Gossypium hirsutum LOC107943114 – Pectinesterase inhibitor 10

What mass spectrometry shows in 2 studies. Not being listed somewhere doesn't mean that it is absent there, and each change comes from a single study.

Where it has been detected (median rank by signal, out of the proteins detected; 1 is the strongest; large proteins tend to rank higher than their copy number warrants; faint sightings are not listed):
- pollen | #230 of 810 (1 study)
- pollen, binucleate microspore stage | #580 of 4500 (1 study)
- mature pollen | #740 of 4400 (1 study)